# Proteins captured by a SMANTIS lncRNA antisense pull-down in human THP-1 monocytic cells with and without SMANTIS

SMANTIS is a long non-coding RNA that is highly expressed in monocytes and was first described as a regulator of the chromatin remodeller BRG1 in mesenchymal and endothelial cells. Human THP-1 monocytic leukaemia cells were UV-crosslinked to fix RNA–protein contacts, and SMANTIS was captured from lysates with a biotinylated antisense oligonucleotide on streptavidin beads. The same capture was run in control cells carrying a non-targeting guide and in a CRISPR line from which SMANTIS was deleted, so proteins enriched only when the RNA is present are candidate SMANTIS partners.

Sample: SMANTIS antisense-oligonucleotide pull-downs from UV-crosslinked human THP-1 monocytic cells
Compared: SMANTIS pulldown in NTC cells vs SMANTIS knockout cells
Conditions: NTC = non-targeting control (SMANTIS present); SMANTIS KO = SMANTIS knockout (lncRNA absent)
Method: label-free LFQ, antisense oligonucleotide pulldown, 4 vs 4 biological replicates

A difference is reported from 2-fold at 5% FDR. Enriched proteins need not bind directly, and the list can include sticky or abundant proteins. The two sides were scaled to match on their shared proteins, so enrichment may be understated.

Of 229 proteins compared, 68 were enriched.

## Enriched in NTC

| Gene | Protein id | Description | Fold | Same direction in |
| --- | --- | --- | --- | --- |
| PTBP1 | P26599 | Polypyrimidine tract-binding protein 1 | 160× | 4/4 |
| PNKP | Q96T60 | Bifunctional polynucleotide phosphatase/kinase | 110× | 4/4 |
| RBMX | P38159 | RNA-binding motif protein, X chromosome | 100× | 4/4 |
| G3BP2 | Q9UN86 | Ras GTPase-activating protein-binding protein 2 | 71× | 4/4 |
| ZCCHC8 | Q6NZY4 | Zinc finger CCHC domain-containing protein 8 | 71× | 4/4 |
| LIG3 | P49916 | DNA ligase 3 | 69× | 4/4 |
| SAFB | Q15424 | Scaffold attachment factor B1 | 48× | 4/4 |
| XRCC1 | P18887 | DNA repair protein XRCC1 | 44× | 4/4 |
| MATR3 | P43243 | Matrin-3 | 20× | 4/4 |
| SMCHD1 | A6NHR9 | Structural maintenance of chromosomes flexible hinge domain-containing protein 1 | 10× | 4/4 |
| SFPQ | P23246 | Splicing factor, proline- and glutamine-rich | 8.6× | 4/4 |
| RPL29 | P47914 | Large ribosomal subunit protein eL29 | 8.4× | 4/4 |
| HNRNPC | P07910 | Heterogeneous nuclear ribonucleoproteins C1/C2 | 8× | 4/4 |
| FAU | P62861 | Ubiquitin-like FUBI-ribosomal protein eS30 fusion protein | 7.4× | 4/4 |
| HNRNPK | P61978 | Heterogeneous nuclear ribonucleoprotein K | 6.7× | 4/4 |
| HNRNPL | P14866 | Heterogeneous nuclear ribonucleoprotein L | 6.1× | 4/4 |
| HNRNPA3 | P51991 | Heterogeneous nuclear ribonucleoprotein A3 | 5.7× | 4/4 |
| TMPO | P42166 | Lamina-associated polypeptide 2, isoform alpha | 5.2× | 4/4 |
| HNRNPA2B1 | P22626 | Heterogeneous nuclear ribonucleoproteins A2/B1 | 4.8× | 4/4 |
| G3BP1 | Q13283 | Ras GTPase-activating protein-binding protein 1 | 4.4× | 3/3 |
| GATAD2A | Q86YP4 | Transcriptional repressor p66-alpha | 4.3× | 4/4 |
| TRPS1 | Q9UHF7 | Zinc finger transcription factor Trps1 | 4.2× | 4/4 |
| MTA2 | O94776 | Metastasis-associated protein MTA2 | 4.2× | 4/4 |
| PABPC4 | Q13310 | Polyadenylate-binding protein 4 | 4.1× | 4/4 |
| HNRNPA0 | Q13151 | Heterogeneous nuclear ribonucleoprotein A0 | 4.1× | 4/4 |
| RUNX1 | Q01196 | Runt-related transcription factor 1 | 4× | 4/4 |
| SAFB2 | Q14151 | Scaffold attachment factor B2 | 4× | 4/4 |
| KHDRBS1 | Q07666 | KH domain-containing, RNA-binding, signal transduction-associated protein 1 | 3.9× | 4/4 |
| C11orf98 | E9PRG8 | Uncharacterized protein C11orf98 | 3.8× | 4/4 |
| FAM120A | Q9NZB2 | Constitutive coactivator of PPAR-gamma-like protein 1 | 3.7× | 4/4 |
| RTCB | Q9Y3I0 | RNA-splicing ligase RtcB homolog | 3.6× | 4/4 |
| BLM | P54132 | RecQ-like DNA helicase BLM | 3.6× | 4/4 |
| PNN | Q9H307 | Pinin | 3.3× | 4/4 |
| HNRNPU | Q00839 | Heterogeneous nuclear ribonucleoprotein U | 3.2× | 4/4 |
| CHTOP | Q9Y3Y2 | Chromatin target of PRMT1 protein | 3.1× | 4/4 |
| NONO | Q15233 | Non-POU domain-containing octamer-binding protein | 3.1× | 4/4 |
| DDX3X | O00571 | ATP-dependent RNA helicase DDX3X | 3.1× | 4/4 |
| LUC7L2/LUC7L | Q9Y383 | Putative RNA-binding protein Luc7-like 2 | 2.9× | 4/4 |
| HNRNPAB | Q99729 | Heterogeneous nuclear ribonucleoprotein A/B | 2.9× | 4/4 |
| HNRNPA1 | P09651 | Heterogeneous nuclear ribonucleoprotein A1 | 2.9× | 4/4 |
| UBTF | P17480 | Nucleolar transcription factor 1 | 2.9× | 4/4 |
| FUBP3 | Q96I24 | Far upstream element-binding protein 3 | 2.8× | 4/4 |
| PARP1 | P09874 | Poly [ADP-ribose] polymerase 1 | 2.8× | 4/4 |
| CUX1 | P39880 | Homeobox protein cut-like 1 | 2.8× | 4/4 |
| RRP7A/RRP7BP | Q9Y3A4 | Ribosomal RNA-processing protein 7 homolog A | 2.8× | 4/4 |
| TOP3A | Q13472 | DNA topoisomerase 3-alpha | 2.7× | 4/4 |
| RMI2 | Q96E14 | RecQ-mediated genome instability protein 2 | 2.6× | 4/4 |
| RPS18 | P62269 | Small ribosomal subunit protein uS13 | 2.6× | 4/4 |
| SUB1 | P53999 | Activated RNA polymerase II transcriptional coactivator p15 | 2.5× | 4/4 |
| HMBOX1 | Q6NT76 | Homeobox-containing protein 1 | 2.5× | 4/4 |
| LGALS9 | O00182 | Galectin-9 | 2.4× | 4/4 |
| SATB1 | Q01826 | DNA-binding protein SATB1 | 2.4× | 4/4 |
| ZNF516 | Q92618 | Zinc finger protein 516 | 2.4× | 4/4 |
| IGF2BP2 | Q9Y6M1 | Insulin-like growth factor 2 mRNA-binding protein 2 | 2.4× | 3/3 |
| DDX17 | Q92841 | Probable ATP-dependent RNA helicase DDX17 | 2.3× | 4/4 |
| RPL13 | P26373 | Large ribosomal subunit protein eL13 | 2.2× | 4/4 |
| SMARCE1 | Q969G3 | SWI/SNF-related matrix-associated actin-dependent regulator of chromatin subfamily E member 1 | 2.2× | 4/4 |
| HNRNPH1 | P31943 | Heterogeneous nuclear ribonucleoprotein H | 2.2× | 4/4 |
| MPRIP | Q6WCQ1 | Myosin phosphatase Rho-interacting protein | 2.1× | 4/4 |
| LMNA | P02545 | Prelamin-A/C | 2.1× | 4/4 |
| RPL7A | P62424 | Large ribosomal subunit protein eL8 | 2.1× | 4/4 |
| PRKDC | P78527 | DNA-dependent protein kinase catalytic subunit | 2.1× | 4/4 |

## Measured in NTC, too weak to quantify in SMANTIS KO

| Gene | Protein id | Description | Replicates detected |
| --- | --- | --- | --- |
| DACH1/DACH2 | Q9UI36 | Dachshund homolog 1 | 4/4 |
| NOP14 | P78316 | Nucleolar protein 14 | 4/4 |
| THRAP3 | Q9Y2W1 | Thyroid hormone receptor-associated protein 3 | 4/4 |
| ILF3 | Q12906 | Interleukin enhancer-binding factor 3 | 4/4 |
| ADAR | P55265 | Double-stranded RNA-specific adenosine deaminase | 4/4 |
| RUVBL2 | Q9Y230 | RuvB-like 2 | 4/4 |

Many of the most enriched proteins are nuclear RNA-binding proteins, including PTBP1, RBMX, SAFB, MATR3, SFPQ, NONO and several hnRNPs, alongside the single-strand break repair trio PNKP, LIG3 and XRCC1. The transcription factor RUNX1 and the NuRD components GATAD2A and MTA2 are also enriched. The knockout cells came from clonal expansion after CRISPR editing, and antisense capture from crosslinked lysate can also retain proteins bound to other RNAs, so enrichment marks candidate rather than proven direct binders.